Sus scrofa Nitric oxide synthase 3 (NOS3)

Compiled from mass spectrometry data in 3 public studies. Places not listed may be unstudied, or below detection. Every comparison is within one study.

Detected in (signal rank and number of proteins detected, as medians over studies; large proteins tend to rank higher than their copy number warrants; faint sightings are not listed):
- endometrium: no. 1700 of 5100 (1 study)
- liver: no. 3000 of 5600 (1 study)
- lung: no. 2900 of 4600 (1 study)